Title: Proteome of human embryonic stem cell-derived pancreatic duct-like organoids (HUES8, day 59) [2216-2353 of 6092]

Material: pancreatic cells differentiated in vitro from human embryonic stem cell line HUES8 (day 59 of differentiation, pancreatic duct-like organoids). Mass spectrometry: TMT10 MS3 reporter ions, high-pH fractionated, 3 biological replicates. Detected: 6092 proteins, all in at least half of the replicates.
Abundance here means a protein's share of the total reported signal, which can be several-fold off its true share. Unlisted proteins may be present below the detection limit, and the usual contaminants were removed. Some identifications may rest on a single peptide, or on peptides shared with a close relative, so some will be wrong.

{"gene": "QIL1", "accession": "QIL1", "name": "", "share (ppm)": 50}
{"gene": "PLOD2", "accession": "O00469", "name": "Procollagen-lysine,2-oxoglutarate 5-dioxygenase 2", "share (ppm)": 50}
{"gene": "RRS1", "accession": "Q15050", "name": "Ribosome biogenesis regulatory protein homolog", "share (ppm)": 50}
{"gene": "OXCT1", "accession": "P55809", "name": "Succinyl-CoA:3-ketoacid coenzyme A transferase 1, mitochondrial", "share (ppm)": 49}
{"gene": "IFT27", "accession": "Q9BW83", "name": "Intraflagellar transport protein 27 homolog", "share (ppm)": 49}
{"gene": "IVNS1ABP", "accession": "Q9Y6Y0", "name": "Influenza virus NS1A-binding protein", "share (ppm)": 49}
{"gene": "PLA2G15", "accession": "Q8NCC3", "name": "Lysosomal phospholipase A and acyltransferase", "share (ppm)": 49}
{"gene": "BRK1", "accession": "Q8WUW1", "name": "Protein BRICK1", "share (ppm)": 49}
{"gene": "FKBP5", "accession": "Q13451", "name": "Peptidyl-prolyl cis-trans isomerase FKBP5", "share (ppm)": 49}
{"gene": "MRPL1", "accession": "Q9BYD6", "name": "Large ribosomal subunit protein uL1m", "share (ppm)": 49}
{"gene": "ACYP1", "accession": "P07311", "name": "Acylphosphatase-1", "share (ppm)": 49}
{"gene": "APP", "accession": "P05067", "name": "Amyloid-beta precursor protein", "share (ppm)": 49}
{"gene": "PEF1", "accession": "Q9UBV8", "name": "Peflin", "share (ppm)": 49}
{"gene": "GTPBP1", "accession": "O00178", "name": "GTP-binding protein 1", "share (ppm)": 49}
{"gene": "NMD3", "accession": "Q96D46", "name": "60S ribosomal export protein NMD3", "share (ppm)": 49}
{"gene": "OSBPL9", "accession": "Q96SU4", "name": "Oxysterol-binding protein-related protein 9", "share (ppm)": 49}
{"gene": "S100A9", "accession": "P06702", "name": "Protein S100-A9", "share (ppm)": 49}
{"gene": "ATP6V1D", "accession": "Q9Y5K8", "name": "V-type proton ATPase subunit D", "share (ppm)": 49}
{"gene": "CRNKL1", "accession": "Q9BZJ0", "name": "Crooked neck-like protein 1", "share (ppm)": 49}
{"gene": "SPCS2", "accession": "Q15005", "name": "Signal peptidase complex subunit 2", "share (ppm)": 49}
{"gene": "SCAF8", "accession": "Q9UPN6", "name": "SR-related and CTD-associated factor 8", "share (ppm)": 49}
{"gene": "hCG_1984214", "accession": "hCG_1984214", "name": "Small ribosomal subunit protein uS17m", "share (ppm)": 49}
{"gene": "NIPBL", "accession": "Q6KC79", "name": "Nipped-B-like protein", "share (ppm)": 48}
{"gene": "VAC14", "accession": "Q08AM6", "name": "Protein VAC14 homolog", "share (ppm)": 48}
{"gene": "POLD1", "accession": "P28340", "name": "DNA polymerase delta catalytic subunit", "share (ppm)": 48}
{"gene": "UBE4B", "accession": "O95155", "name": "Ubiquitin conjugation factor E4 B", "share (ppm)": 48}
{"gene": "DCTD", "accession": "P32321", "name": "Deoxycytidylate deaminase", "share (ppm)": 48}
{"gene": "STAG2", "accession": "Q8N3U4", "name": "Cohesin subunit SA-2", "share (ppm)": 48}
{"gene": "AP1G2", "accession": "O75843", "name": "AP-1 complex subunit gamma-like 2", "share (ppm)": 48}
{"gene": "POLR2C", "accession": "P19387", "name": "DNA-directed RNA polymerase II subunit RPB3", "share (ppm)": 48}
{"gene": "MRPL24", "accession": "Q96A35", "name": "Large ribosomal subunit protein uL24m", "share (ppm)": 48}
{"gene": "CLPX", "accession": "O76031", "name": "ATP-dependent clpX-like chaperone, mitochondrial", "share (ppm)": 48}
{"gene": "CCDC47", "accession": "Q96A33", "name": "PAT complex subunit CCDC47", "share (ppm)": 48}
{"gene": "MAPK14", "accession": "Q16539", "name": "Mitogen-activated protein kinase 14", "share (ppm)": 48}
{"gene": "CWC15", "accession": "Q9P013", "name": "Spliceosome-associated protein CWC15 homolog", "share (ppm)": 48}
{"gene": "ANKS1A", "accession": "Q92625", "name": "Ankyrin repeat and SAM domain-containing protein 1A", "share (ppm)": 48}
{"gene": "RBM27", "accession": "Q9P2N5", "name": "RNA-binding protein 27", "share (ppm)": 48}
{"gene": "TPMT", "accession": "P51580", "name": "Thiopurine S-methyltransferase", "share (ppm)": 48}
{"gene": "LAS1L", "accession": "Q9Y4W2", "name": "Ribosomal biogenesis protein LAS1L", "share (ppm)": 48}
{"gene": "TACC2", "accession": "O95359", "name": "Transforming acidic coiled-coil-containing protein 2", "share (ppm)": 48}
{"gene": "NECAP2", "accession": "Q9NVZ3", "name": "Adaptin ear-binding coat-associated protein 2", "share (ppm)": 48}
{"gene": "SNX9", "accession": "Q9Y5X1", "name": "Sorting nexin-9", "share (ppm)": 48}
{"gene": "EML2", "accession": "O95834", "name": "Echinoderm microtubule-associated protein-like 2", "share (ppm)": 48}
{"gene": "OCIAD1", "accession": "Q9NX40", "name": "OCIA domain-containing protein 1", "share (ppm)": 48}
{"gene": "USP11", "accession": "P51784", "name": "Ubiquitin carboxyl-terminal hydrolase 11", "share (ppm)": 48}
{"gene": "PES1", "accession": "O00541", "name": "Pescadillo homolog", "share (ppm)": 47}
{"gene": "MTHFS", "accession": "P49914", "name": "5-formyltetrahydrofolate cyclo-ligase", "share (ppm)": 47}
{"gene": "HSPBP1", "accession": "Q9NZL4", "name": "Hsp70-binding protein 1", "share (ppm)": 47}
{"gene": "HMOX2", "accession": "P30519", "name": "Heme oxygenase 2", "share (ppm)": 47}
{"gene": "INTS3", "accession": "Q68E01", "name": "Integrator complex subunit 3", "share (ppm)": 47}
{"gene": "SRP19", "accession": "P09132", "name": "Signal recognition particle 19 kDa protein", "share (ppm)": 47}
{"gene": "MCU", "accession": "Q8NE86", "name": "Calcium uniporter protein, mitochondrial", "share (ppm)": 47}
{"gene": "UBQLN4", "accession": "Q9NRR5", "name": "Ubiquilin-4", "share (ppm)": 47}
{"gene": "ACSL1", "accession": "P33121", "name": "Long-chain-fatty-acid--CoA ligase 1", "share (ppm)": 47}
{"gene": "ASAP2", "accession": "O43150", "name": "Arf-GAP with SH3 domain, ANK repeat and PH domain-containing protein 2", "share (ppm)": 47}
{"gene": "HLA-A", "accession": "P04439", "name": "HLA class I histocompatibility antigen, A alpha chain", "share (ppm)": 47}
{"gene": "EARS2", "accession": "Q5JPH6", "name": "Nondiscriminating glutamyl-tRNA synthetase EARS2, mitochondrial", "share (ppm)": 47}
{"gene": "PDCD4", "accession": "Q53EL6", "name": "Programmed cell death protein 4", "share (ppm)": 47}
{"gene": "TATDN1", "accession": "Q6P1N9", "name": "Deoxyribonuclease TATDN1", "share (ppm)": 47}
{"gene": "NUP35", "accession": "Q8NFH5", "name": "Nucleoporin NUP35", "share (ppm)": 47}
{"gene": "TEX10", "accession": "Q9NXF1", "name": "Testis-expressed protein 10", "share (ppm)": 47}
{"gene": "USP8", "accession": "P40818", "name": "Ubiquitin carboxyl-terminal hydrolase 8", "share (ppm)": 47}
{"gene": "MKI67", "accession": "P46013", "name": "Proliferation marker protein Ki-67", "share (ppm)": 47}
{"gene": "MRPS5", "accession": "P82675", "name": "Small ribosomal subunit protein uS5m", "share (ppm)": 46}
{"gene": "SLC25A4", "accession": "P12235", "name": "ADP/ATP translocase 1", "share (ppm)": 46}
{"gene": "SHMT1", "accession": "P34896", "name": "Serine hydroxymethyltransferase, cytosolic", "share (ppm)": 46}
{"gene": "POLB", "accession": "P06746", "name": "DNA polymerase beta", "share (ppm)": 46}
{"gene": "DDRGK1", "accession": "Q96HY6", "name": "DDRGK domain-containing protein 1", "share (ppm)": 46}
{"gene": "KRT20", "accession": "P35900", "name": "Keratin, type I cytoskeletal 20", "share (ppm)": 46}
{"gene": "AKAP8", "accession": "O43823", "name": "A-kinase anchor protein 8", "share (ppm)": 46}
{"gene": "TBL3", "accession": "Q12788", "name": "Transducin beta-like protein 3", "share (ppm)": 46}
{"gene": "SMAD4", "accession": "Q13485", "name": "Mothers against decapentaplegic homolog 4", "share (ppm)": 46}
{"gene": "DPCD", "accession": "Q9BVM2", "name": "Protein DPCD", "share (ppm)": 46}
{"gene": "DNMT3A", "accession": "Q9Y6K1", "name": "DNA (cytosine-5)-methyltransferase 3A", "share (ppm)": 46}
{"gene": "CASKIN2", "accession": "Q8WXE0", "name": "Caskin-2", "share (ppm)": 46}
{"gene": "CLPP", "accession": "Q16740", "name": "ATP-dependent Clp protease proteolytic subunit, mitochondrial", "share (ppm)": 46}
{"gene": "EDC3", "accession": "Q96F86", "name": "Enhancer of mRNA-decapping protein 3", "share (ppm)": 46}
{"gene": "FHL3", "accession": "Q13643", "name": "Four and a half LIM domains protein 3", "share (ppm)": 46}
{"gene": "PTK7", "accession": "Q13308", "name": "Inactive tyrosine-protein kinase 7", "share (ppm)": 46}
{"gene": "COA7", "accession": "Q96BR5", "name": "Cytochrome c oxidase assembly factor 7", "share (ppm)": 46}
{"gene": "EFTUD1", "accession": "EFTUD1", "name": "", "share (ppm)": 46}
{"gene": "GATAD2A", "accession": "Q86YP4", "name": "Transcriptional repressor p66-alpha", "share (ppm)": 46}
{"gene": "STX12", "accession": "Q86Y82", "name": "Syntaxin-12", "share (ppm)": 46}
{"gene": "SEPTIN8", "accession": "Q92599", "name": "Septin-8", "share (ppm)": 45}
{"gene": "ARHGEF7", "accession": "Q14155", "name": "Rho guanine nucleotide exchange factor 7", "share (ppm)": 45}
{"gene": "TBC1D15", "accession": "Q8TC07", "name": "TBC1 domain family member 15", "share (ppm)": 45}
{"gene": "SURF6", "accession": "O75683", "name": "Surfeit locus protein 6", "share (ppm)": 45}
{"gene": "FN3KRP", "accession": "Q9HA64", "name": "Ketosamine-3-kinase", "share (ppm)": 45}
{"gene": "CSTF2", "accession": "P33240", "name": "Cleavage stimulation factor subunit 2", "share (ppm)": 45}
{"gene": "LAMTOR5", "accession": "O43504", "name": "Ragulator complex protein LAMTOR5", "share (ppm)": 45}
{"gene": "ARFGAP1", "accession": "Q8N6T3", "name": "ADP-ribosylation factor GTPase-activating protein 1", "share (ppm)": 45}
{"gene": "DHX29", "accession": "Q7Z478", "name": "ATP-dependent RNA helicase DHX29", "share (ppm)": 45}
{"gene": "SEC24A", "accession": "O95486", "name": "Protein transport protein Sec24A", "share (ppm)": 45}
{"gene": "BOP1", "accession": "Q14137", "name": "Ribosome biogenesis protein BOP1", "share (ppm)": 45}
{"gene": "CCDC25", "accession": "Q86WR0", "name": "Coiled-coil domain-containing protein 25", "share (ppm)": 45}
{"gene": "NUDCD2", "accession": "Q8WVJ2", "name": "NudC domain-containing protein 2", "share (ppm)": 45}
{"gene": "SYNE2", "accession": "Q8WXH0", "name": "Nesprin-2", "share (ppm)": 45}
{"gene": "MAD2L1", "accession": "Q13257", "name": "Mitotic spindle assembly checkpoint protein MAD2A", "share (ppm)": 45}
{"gene": "LSM14A", "accession": "Q8ND56", "name": "Protein LSM14 homolog A", "share (ppm)": 45}
{"gene": "EPHX2", "accession": "P34913", "name": "Bifunctional epoxide hydrolase 2", "share (ppm)": 45}
{"gene": "TIMM10", "accession": "P62072", "name": "Mitochondrial import inner membrane translocase subunit Tim10", "share (ppm)": 45}
{"gene": "NDUFC2", "accession": "O95298", "name": "NADH dehydrogenase [ubiquinone] 1 subunit C2", "share (ppm)": 45}
{"gene": "ZMPSTE24", "accession": "O75844", "name": "CAAX prenyl protease 1 homolog", "share (ppm)": 45}
{"gene": "EPHA2", "accession": "P29317", "name": "Ephrin type-A receptor 2", "share (ppm)": 45}
{"gene": "FAF1", "accession": "Q9UNN5", "name": "FAS-associated factor 1", "share (ppm)": 45}
{"gene": "ZC3HAV1", "accession": "Q7Z2W4", "name": "Zinc finger CCCH-type antiviral protein 1", "share (ppm)": 45}
{"gene": "ACAD9", "accession": "Q9H845", "name": "Complex I assembly factor ACAD9, mitochondrial", "share (ppm)": 45}
{"gene": "DHCR7", "accession": "Q9UBM7", "name": "7-dehydrocholesterol reductase", "share (ppm)": 45}
{"gene": "MRPL45", "accession": "Q9BRJ2", "name": "Large ribosomal subunit protein mL45", "share (ppm)": 44}
{"gene": "IWS1", "accession": "Q96ST2", "name": "Protein IWS1 homolog", "share (ppm)": 44}
{"gene": "SUGP2", "accession": "Q8IX01", "name": "SURP and G-patch domain-containing protein 2", "share (ppm)": 44}
{"gene": "ZW10", "accession": "O43264", "name": "Centromere/kinetochore protein zw10 homolog", "share (ppm)": 44}
{"gene": "HSPA14", "accession": "Q0VDF9", "name": "Heat shock 70 kDa protein 14", "share (ppm)": 44}
{"gene": "TMX1", "accession": "Q9H3N1", "name": "Thioredoxin-related transmembrane protein 1", "share (ppm)": 44}
{"gene": "ARRB1", "accession": "P49407", "name": "Beta-arrestin-1", "share (ppm)": 44}
{"gene": "PRPS2", "accession": "P11908", "name": "Ribose-phosphate pyrophosphokinase 2", "share (ppm)": 44}
{"gene": "CCDC22", "accession": "O60826", "name": "Coiled-coil domain-containing protein 22", "share (ppm)": 44}
{"gene": "RBBP9", "accession": "O75884", "name": "Serine hydrolase RBBP9", "share (ppm)": 44}
{"gene": "RPL39P5", "accession": "Q59GN2", "name": "Putative ribosomal protein eL39-like 5", "share (ppm)": 44}
{"gene": "UQCRQ", "accession": "O14949", "name": "Cytochrome b-c1 complex subunit 8", "share (ppm)": 44}
{"gene": "NDUFAF2", "accession": "Q8N183", "name": "NADH dehydrogenase [ubiquinone] 1 alpha subcomplex assembly factor 2", "share (ppm)": 44}
{"gene": "NAGA", "accession": "P17050", "name": "Alpha-N-acetylgalactosaminidase", "share (ppm)": 44}
{"gene": "NAGLU", "accession": "P54802", "name": "Alpha-N-acetylglucosaminidase", "share (ppm)": 44}
{"gene": "HSDL2", "accession": "Q6YN16", "name": "Hydroxysteroid dehydrogenase-like protein 2", "share (ppm)": 44}
{"gene": "SH3BP1", "accession": "Q9Y3L3", "name": "SH3 domain-binding protein 1", "share (ppm)": 44}
{"gene": "GLYR1", "accession": "Q49A26", "name": "Cytokine-like nuclear factor N-PAC", "share (ppm)": 44}
{"gene": "RAVER1", "accession": "Q8IY67", "name": "Ribonucleoprotein PTB-binding 1", "share (ppm)": 44}
{"gene": "SYNJ2BP", "accession": "P57105", "name": "Synaptojanin-2-binding protein", "share (ppm)": 44}
{"gene": "UBXN7", "accession": "O94888", "name": "UBX domain-containing protein 7", "share (ppm)": 44}
{"gene": "GALK1", "accession": "P51570", "name": "Galactokinase", "share (ppm)": 44}
{"gene": "METAP2", "accession": "P50579", "name": "Methionine aminopeptidase 2", "share (ppm)": 43}
{"gene": "DDI2", "accession": "Q5TDH0", "name": "Protein DDI1 homolog 2", "share (ppm)": 43}
{"gene": "ARMCX3", "accession": "Q9UH62", "name": "Armadillo repeat-containing X-linked protein 3", "share (ppm)": 43}
{"gene": "KDELC2", "accession": "KDELC2", "name": "", "share (ppm)": 43}
{"gene": "SCYL2", "accession": "Q6P3W7", "name": "SCY1-like protein 2", "share (ppm)": 43}
{"gene": "NUPL1", "accession": "NUPL1", "name": "", "share (ppm)": 43}
{"gene": "ANXA10", "accession": "Q9UJ72", "name": "Annexin A10", "share (ppm)": 43}
{"gene": "TRIM33", "accession": "Q9UPN9", "name": "E3 ubiquitin-protein ligase TRIM33", "share (ppm)": 43}